BMAL1 co-immunoprecipitation from mouse liver nucleoplasm at ZT20, compared with IgG control

BMAL1 partners with CLOCK to drive daily rhythms of gene expression. In this experiment, endogenous BMAL1 was immunoprecipitated from the nucleoplasmic fraction of wild-type mouse livers taken at ZT20, late in the dark phase when mice are active. The comparison is a rabbit IgG pull-down from pooled nucleoplasmic and nucleolar material from the same livers.

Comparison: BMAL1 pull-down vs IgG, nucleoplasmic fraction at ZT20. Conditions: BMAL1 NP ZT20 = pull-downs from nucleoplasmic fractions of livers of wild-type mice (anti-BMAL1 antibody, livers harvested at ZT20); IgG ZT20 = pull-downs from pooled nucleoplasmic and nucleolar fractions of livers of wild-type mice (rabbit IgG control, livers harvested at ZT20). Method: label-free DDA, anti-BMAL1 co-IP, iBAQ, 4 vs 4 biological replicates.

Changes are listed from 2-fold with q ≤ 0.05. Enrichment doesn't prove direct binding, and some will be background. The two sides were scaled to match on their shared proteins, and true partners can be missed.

Of 880 proteins compared, 36 were enriched.

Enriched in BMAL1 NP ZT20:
gene,description,fold change,same direction in
Bmal1,Basic helix-loop-helix ARNT-like protein 1,2000-fold,4/4
Rab3ip,Rab-3A-interacting protein,180-fold,4/4
Lpl,Lipoprotein lipase,50-fold,4/4
Ppa2,"Inorganic pyrophosphatase 2, mitochondrial",40-fold,4/4
Tmem102,Transmembrane protein 102,19-fold,4/4
Dock7,Dedicator of cytokinesis protein 7,11-fold,4/4
Asgr2,Asialoglycoprotein receptor 2,7.6-fold,4/4
Itprid2,Protein ITPRID2,6.4-fold,4/4
Mpst,3-mercaptopyruvate sulfurtransferase,5.7-fold,4/4
Asgr1,Asialoglycoprotein receptor 1,4.2-fold,4/4
Flnb,Filamin-B,3.7-fold,4/4
Elavl1,ELAV-like protein 1,3.3-fold,4/4
Ganab,Neutral alpha-glucosidase AB,3.2-fold,4/4
Jup,Junction plakoglobin,3.1-fold,4/4
Prdx5,"Peroxiredoxin-5, mitochondrial",2.7-fold,4/4
Prdx3,"Thioredoxin-dependent peroxide reductase, mitochondrial",2.6-fold,4/4
Slc39a7,Zinc transporter SLC39A7,2.6-fold,4/4
Syncrip,Heterogeneous nuclear ribonucleoprotein Q,2.6-fold,4/4
Ilf2,Interleukin enhancer-binding factor 2,2.5-fold,4/4
A1cf,APOBEC1 complementation factor,2.4-fold,4/4
Suox,"Sulfite oxidase, mitochondrial",2.3-fold,4/4
Aco2,"Aconitate hydratase, mitochondrial",2.3-fold,4/4
Pdhb,"Pyruvate dehydrogenase E1 component subunit beta, mitochondrial",2.2-fold,4/4
Acsm1,"Acyl-coenzyme A synthetase ACSM1, mitochondrial",2.2-fold,4/4
Asl,Argininosuccinate lyase,2.2-fold,4/4
Hnrnpr,Heterogeneous nuclear ribonucleoprotein R,2.1-fold,4/4
Oasl1,2'-5'-oligoadenylate synthase-like protein 1,2.1-fold,4/4
Otc,"Ornithine transcarbamylase, mitochondrial",2.1-fold,4/4
Etfb,Electron transfer flavoprotein subunit beta,2.1-fold,4/4
Srsf3,Serine/arginine-rich splicing factor 3,2.1-fold,4/4
Dmgdh,"Dimethylglycine dehydrogenase, mitochondrial",2-fold,4/4
Nudt7,Peroxisomal coenzyme A diphosphatase NUDT7,2-fold,4/4

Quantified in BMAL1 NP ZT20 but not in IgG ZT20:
gene,name,replicates detected
Ilkap,Integrin-linked kinase-associated serine/threonine phosphatase 2C,4/4
Cracr2b,EF-hand calcium-binding domain-containing protein 4A,4/4
Lrch3,DISP complex protein LRCH3,4/4
Cbs,Cystathionine beta-synthase,4/4

Several proteins, including Rab-3A-interacting protein, lipoprotein lipase and mitochondrial inorganic pyrophosphatase 2, are enriched far more than the rest. The asialoglycoprotein receptor subunits, which are hepatocyte surface proteins, and numerous mitochondrial enzymes are also enriched. In a pull-down from a crude liver fraction, these may partly reflect nonspecific binding rather than direct association with BMAL1.